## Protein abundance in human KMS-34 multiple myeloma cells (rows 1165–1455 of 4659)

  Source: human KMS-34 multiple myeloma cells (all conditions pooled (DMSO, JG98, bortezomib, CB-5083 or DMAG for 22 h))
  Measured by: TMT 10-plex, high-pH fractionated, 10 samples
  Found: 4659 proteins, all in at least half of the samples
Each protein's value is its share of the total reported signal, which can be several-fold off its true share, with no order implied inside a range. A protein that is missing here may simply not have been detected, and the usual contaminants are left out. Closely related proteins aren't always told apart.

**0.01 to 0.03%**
AASS (Alpha-aminoadipic semialdehyde synthase, mitochondrial); ACBD7 (Acyl-CoA-binding domain-containing protein 7); ACOT9 (Acyl-coenzyme A thioesterase 9, mitochondrial); ACSF2 (Medium-chain acyl-CoA ligase ACSF2, mitochondrial); ACSL3 (Fatty acid CoA ligase Acsl3); ADGRE5 (Adhesion G protein-coupled receptor E5); ADK (Adenosine kinase); ADNP (Activity-dependent neuroprotector homeobox protein); AGPAT5 (1-acyl-sn-glycerol-3-phosphate acyltransferase epsilon); AK3 (GTP:AMP phosphotransferase AK3, mitochondrial); AKAP8 (A-kinase anchor protein 8); AKAP8L (A-kinase anchor protein 8-like); AKAP9 (A-kinase anchor protein 9); ALDH16A1 (Aldehyde dehydrogenase family 16 member A1); ALDH6A1 (Methylmalonate-semialdehyde/malonate-semialdehyde dehydrogenase [acylating], mitochondrial); ANP32E (Acidic leucine-rich nuclear phosphoprotein 32 family member E); AP2A1 (AP-2 complex subunit alpha-1).
ARFGAP2 (ADP-ribosylation factor GTPase-activating protein 2); ARID2 (AT-rich interactive domain-containing protein 2); ARIH1 (E3 ubiquitin-protein ligase ARIH1); ARPC3 (Actin-related protein 2/3 complex subunit 3); ASPH (Aspartyl/asparaginyl beta-hydroxylase); ATP2B4 (Plasma membrane calcium-transporting ATPase 4); BACC1 (BPTF-associated chromatin complex component 1); BCCIP (BRCA2 and CDKN1A-interacting protein); BCKDHB (2-oxoisovalerate dehydrogenase subunit beta, mitochondrial); BLMH (Bleomycin hydrolase); BOLA2 (BolA-like protein 2); BPNT1 (3'(2'),5'-bisphosphate nucleotidase 1); BPNT2 (Golgi-resident adenosine 3',5'-bisphosphate 3'-phosphatase); BSG (Basigin); BTF3 (Transcription factor BTF3); BZW1 (eIF5-mimic protein 2); C12orf57 (Protein C10).
CAPZA2 (F-actin-capping protein subunit alpha-2); CBR1 (Carbonyl reductase [NADPH] 1); CCDC51 (Mitochondrial potassium channel); CDC73 (Parafibromin); CELF2 (CUGBP Elav-like family member 2); CHCHD2/CHCHD2P9 (Coiled-coil-helix-coiled-coil-helix domain-containing protein 2); CIAPIN1 (Anamorsin); CIRBP (Cold-inducible RNA-binding protein); CLUH (Clustered mitochondria protein homolog); CMAS (N-acylneuraminate cytidylyltransferase); CNOT1 (CCR4-NOT transcription complex subunit 1); CNPY3 (Protein canopy homolog 3); COA3 (Cytochrome c oxidase assembly factor 3 homolog, mitochondrial); COA6 (Cytochrome c oxidase assembly factor 6 homolog); COA7 (Cytochrome c oxidase assembly factor 7); COASY (Bifunctional coenzyme A synthase); COPS2 (COP9 signalosome complex subunit 2).
COPZ1 (Coatomer subunit zeta-1); COX6B1 (Cytochrome c oxidase subunit 6B1); CSNK2B (Casein kinase II subunit beta); CSTF2 (Cleavage stimulation factor subunit 2); CTBP1 (C-terminal-binding protein 1); CTCF (Transcriptional repressor CTCF); CTNNBL1 (Beta-catenin-like protein 1); CUL4B (Cullin-4B); CYB5R1 (NADH-cytochrome b5 reductase 1); CYRIB (CYFIP-related Rac1 interactor B); CZIB (CXXC motif containing zinc binding protein); DCXR (L-xylulose reductase); DDT/DDTL (D-dopachrome decarboxylase); DHX36 (ATP-dependent DNA/RNA helicase DHX36); DNAJA2 (DnaJ homolog subfamily A member 2); DNAJC13 (DnaJ homolog subfamily C member 13); DNAJC8 (DnaJ homolog subfamily C member 8).
DOCK2 (Dedicator of cytokinesis protein 2); DPM1 (Dolichol-phosphate mannosyltransferase subunit 1); ECI2 (Enoyl-CoA delta isomerase 2); EIF1 (Eukaryotic translation initiation factor 1); EIF3M (Eukaryotic translation initiation factor 3 subunit M); EIF4E (Eukaryotic translation initiation factor 4E); EIF6 (Eukaryotic translation initiation factor 6); ELAC2 (Zinc phosphodiesterase ELAC protein 2); EMC1 (ER membrane protein complex subunit 1); EMD (Emerin); EPB41 (Protein 4.1); ERC1 (ELKS/Rab6-interacting/CAST family member 1); ERGIC1 (Endoplasmic reticulum-Golgi intermediate compartment protein 1); ERO1A (ERO1-like protein alpha); FAF1 (FAS-associated factor 1); FAM136A (Protein FAM136A); FKBP1A (Peptidyl-prolyl cis-trans isomerase FKBP1A).
FKBP2 (Peptidyl-prolyl cis-trans isomerase FKBP2); FKBP3 (Peptidyl-prolyl cis-trans isomerase FKBP3); FKBP8 (Peptidyl-prolyl cis-trans isomerase FKBP8); FLOT1 (Flotillin-1); GALK1 (Galactokinase); GHITM (Growth hormone-inducible transmembrane protein); GLS (Glutaminase kidney isoform, mitochondrial); GLYR1 (Cytokine-like nuclear factor N-PAC); GNL1 (Guanine nucleotide-binding protein-like 1); GOLGA2 (Golgin subfamily A member 2); GPATCH4 (G patch domain-containing protein 4); GRHPR (Glyoxylate reductase/hydroxypyruvate reductase); GRIPAP1 (GRIP1-associated protein 1); GTF2F1 (General transcription factor IIF subunit 1); GYG1 (Glycogenin-1); H2BC11 (Histone H2B type 1-J); H3C15 (Histone H3.2).
HBS1L (HBS1-like protein); HDGFL2 (Hepatoma-derived growth factor-related protein 2); HGS (Hepatocyte growth factor-regulated tyrosine kinase substrate); HK2 (Hexokinase-2); HLA-C (HLA class I histocompatibility antigen, C alpha chain); HM13 (Signal peptide peptidase); HMGN4 (High mobility group nucleosome-binding domain-containing protein 4); HMOX1 (Heme oxygenase 1); HNRNPLL (Heterogeneous nuclear ribonucleoprotein L-like); IMPA1 (Inositol monophosphatase 1); IVD (Isovaleryl-CoA dehydrogenase, mitochondrial); KIF2A (Kinesin-like protein KIF2A); KRR1 (KRR1 small subunit processome component homolog); KTN1 (Kinectin); LARP4 (La-related protein 4); LARP4B (La-related protein 4B); LBR (Delta(14)-sterol reductase LBR).
LIG1 (DNA ligase 1); LMAN2 (Vesicular integral-membrane protein VIP36); LRRC47 (Leucine-rich repeat-containing protein 47); MAGOH (Protein mago nashi homolog); MAPRE2 (Microtubule-associated protein RP/EB family member 2); MAT2B (Methionine adenosyltransferase 2 subunit beta); MCCC1 (Methylcrotonoyl-CoA carboxylase subunit alpha, mitochondrial); ME2 (NAD-dependent malic enzyme, mitochondrial); MEPCE (7SK snRNA methylphosphate capping enzyme); MESD (LRP chaperone MESD); MIA2 (Melanoma inhibitory activity protein 2); MOV10 (Helicase MOV-10); MRPL15 (Large ribosomal subunit protein uL15m); MRPL24 (Large ribosomal subunit protein uL24m); MRPL3 (Large ribosomal subunit protein uL3m); MRPL47 (Large ribosomal subunit protein uL29m); MRPS22 (Small ribosomal subunit protein mS22).
MRPS23 (Small ribosomal subunit protein mS23); MTAP (S-methyl-5'-thioadenosine phosphorylase); MYG1 (MYG1 exonuclease); MYLK (Myosin light chain kinase, smooth muscle); MYO1C (Unconventional myosin-Ic); NCK1 (SH2/SH3 adapter protein NCK1); NCOA5 (Nuclear receptor coactivator 5); NDUFAF3 (NADH dehydrogenase [ubiquinone] 1 alpha subcomplex assembly factor 3); NDUFB5 (NADH dehydrogenase [ubiquinone] 1 beta subcomplex subunit 5, mitochondrial); NGLY1 (Peptide-N(4)-(N-acetyl-beta-glucosaminyl)asparagine amidase); NHP2 (H/ACA ribonucleoprotein complex subunit 2); NIBAN1 (Protein Niban 1); NIPBL (Nipped-B-like protein); NOL6 (Nucleolar protein 6); NOP14 (Nucleolar protein 14); NUFIP2 (FMR1-interacting protein NUFIP2); NUP155 (Nuclear pore complex protein Nup155).
NUP205 (Nuclear pore complex protein Nup205); NUP62 (Nuclear pore glycoprotein p62); NUP85 (Nuclear pore complex protein Nup85); NUTF2 (Nuclear transport factor 2); OPTN (Optineurin); OTUD6B (Deubiquitinase OTUD6B); OXSM (3-oxoacyl-[acyl-carrier-protein] synthase, mitochondrial); PAF1 (RNA polymerase II-associated factor 1 homolog); PDXK (Pyridoxal kinase); PFDN6 (Prefoldin subunit 6); PIP4K2A (Phosphatidylinositol 5-phosphate 4-kinase type-2 alpha); PLAA (Phospholipase A-2-activating protein); PLCG2 (1-phosphatidylinositol 4,5-bisphosphate phosphodiesterase gamma-2); PLIN3 (Perilipin-3); PMVK (Phosphomevalonate kinase); PNO1 (RNA-binding protein PNO1); PNP (Purine nucleoside phosphorylase).
POLD1 (DNA polymerase delta catalytic subunit); POLR1G (DNA-directed RNA polymerase I subunit RPA34); POLR2A (DNA-directed RNA polymerase II subunit RPB1); POP1 (Ribonucleases P/MRP protein subunit POP1); PPIG (Peptidyl-prolyl cis-trans isomerase G); PPIL1 (Peptidyl-prolyl cis-trans isomerase-like 1); PPP1CA (Serine/threonine-protein phosphatase PP1-alpha catalytic subunit); PPP1R7 (Protein phosphatase 1 regulatory subunit 7); PPP2CA (Serine/threonine-protein phosphatase 2A catalytic subunit alpha isoform); PRDX3 (Thioredoxin-dependent peroxide reductase, mitochondrial); PREP (Prolyl endopeptidase); PREPL (Prolyl endopeptidase-like); PRPF31 (U4/U6 small nuclear ribonucleoprotein Prp31); PRRC2A (Protein PRRC2A); PSMD4 (26S proteasome non-ATPase regulatory subunit 4); PSMD7 (26S proteasome non-ATPase regulatory subunit 7); PSPH (Phosphoserine phosphatase).
PUM3 (Pumilio homolog 3); PUS7 (Pseudouridylate synthase 7 homolog); PYCR3 (Pyrroline-5-carboxylate reductase 3); QPRT (Nicotinate-nucleotide pyrophosphorylase [carboxylating]); RAB10 (Ras-related protein Rab-10); RAB18 (Ras-related protein Rab-18); RAB8A (Ras-related protein Rab-8A); RAP2B (Ras-related protein Rap-2b); RBM10 (RNA-binding protein 10); RBM15 (RNA-binding protein 15); RBM19 (Probable RNA-binding protein 19); RBM3 (RNA-binding protein 3); RBM34 (RNA-binding protein 34); RBM8A (RNA-binding protein 8A); RCN2 (Reticulocalbin-2); RELA (Transcription factor p65); RNF20 (E3 ubiquitin-protein ligase BRE1A).
RNMT (mRNA cap guanine-N(7) methyltransferase); RNPS1 (RNA-binding protein with serine-rich domain 1); RPAP3 (RNA polymerase II-associated protein 3); RPL27A (Large ribosomal subunit protein uL15); RPLP1 (Large ribosomal subunit protein P1); RRP9 (U3 small nucleolar RNA-interacting protein 2); RTF1 (RNA polymerase-associated protein RTF1 homolog); RTF2 (Replication termination factor 2); SAMM50 (Sorting and assembly machinery component 50 homolog); SAP18 (Histone deacetylase complex subunit SAP18); SAR1A (Small COPII coat GTPase SAR1A); SEC23IP (SEC23-interacting protein); SEC62 (Translocation protein SEC62); SEC63 (Translocation protein SEC63 homolog); SERF2 (Small EDRK-rich factor 2); SETD7 (Histone-lysine N-methyltransferase SETD7); SHC1 (SHC-transforming protein 1).
SIN3A (Paired amphipathic helix protein Sin3a); SLC25A11 (Mitochondrial 2-oxoglutarate/malate carrier protein); SLIRP (SRA stem-loop-interacting RNA-binding protein, mitochondrial); SMAP (Small acidic protein); SMARCA2 (SWI/SNF-related matrix-associated actin-dependent regulator of chromatin subfamily A member 2); SNRPD3 (Small nuclear ribonucleoprotein Sm D3); SNRPG/SNRPGP15 (Small nuclear ribonucleoprotein G); SNW1 (SNW domain-containing protein 1); SNX1 (Sorting nexin-1); SNX3 (Sorting nexin-3); SRSF10 (Serine/arginine-rich splicing factor 10); SRSF11 (Serine/arginine-rich splicing factor 11); SRSF5 (Serine/arginine-rich splicing factor 5); SRSF7 (Serine/arginine-rich splicing factor 7); STK4 (Serine/threonine-protein kinase 4); STOM (Stomatin); STRBP (Spermatid perinuclear RNA-binding protein).
STT3A (Dolichyl-diphosphooligosaccharide--protein glycosyltransferase subunit STT3A); STT3B (Dolichyl-diphosphooligosaccharide--protein glycosyltransferase subunit STT3B); STUB1 (E3 ubiquitin-protein ligase CHIP); SUMO2 (Small ubiquitin-related modifier 2); TAP1 (Antigen peptide transporter 1); TECR (Very-long-chain enoyl-CoA reductase); TERF2IP (Telomeric repeat-binding factor 2-interacting protein 1); TEX264 (Testis-expressed protein 264); TFRC (Transferrin receptor protein 1); THOP1 (Thimet oligopeptidase); TIAL1 (Nucleolysin TIAR); TIMM8A (Mitochondrial import inner membrane translocase subunit Tim8 A); TIMMDC1 (Complex I assembly factor TIMMDC1, mitochondrial); TIPRL (TIP41-like protein); TMA16 (Translation machinery-associated protein 16); TMEM109 (Voltage-gated monoatomic cation channel TMEM109); TMT1A (Thiol S-methyltransferase TMT1A).
TNKS1BP1 (182 kDa tankyrase-1-binding protein); TNPO3 (Transportin-3); TOR1AIP1 (Torsin-1A-interacting protein 1); TP53BP1 (TP53-binding protein 1); TPM2 (Tropomyosin beta chain); TRMT112 (Multifunctional methyltransferase subunit TRM112-like protein); TSN (Translin); TTLL12 (Tubulin--tyrosine ligase-like protein 12); TUBA4A (Tubulin alpha-4A chain); TUBB3 (Tubulin beta-3 chain); TUBB8/TUBB8B (Tubulin beta-8 chain); TXNDC12 (Thioredoxin domain-containing protein 12); UBA6 (Ubiquitin-like modifier-activating enzyme 6); UBE2I (SUMO-conjugating enzyme UBC9); UBE2M (NEDD8-conjugating enzyme Ubc12); UBL5 (Ubiquitin-like protein 5); UBQLN1 (Ubiquilin-1).
UFC1 (Ubiquitin-fold modifier-conjugating enzyme 1); UFL1 (E3 UFM1-protein ligase 1); UMPS (Uridine 5'-monophosphate synthase); USP9X (Ubiquitin carboxyl-terminal hydrolase 9X); VPS29 (Vacuolar protein sorting-associated protein 29); VPS35 (Vacuolar protein sorting-associated protein 35); VPS37B (Vacuolar protein sorting-associated protein 37B); VPS4A (Vacuolar protein sorting-associated protein 4A); VRK1 (Serine/threonine-protein kinase VRK1); WAS (Actin nucleation-promoting factor WAS); WASHC2A (WASH complex subunit 2A); XRN2 (5'-3' exoribonuclease 2); YARS2 (Tyrosine--tRNA ligase, mitochondrial); ZC3H11A (Zinc finger CCCH domain-containing protein 11A); ZCCHC8 (Zinc finger CCHC domain-containing protein 8); ZMPSTE24 (CAAX prenyl protease 1 homolog); ZNF326 (DBIRD complex subunit ZNF326).
ZRANB2 (Zinc finger Ran-binding domain-containing protein 2); ZYX (Zyxin).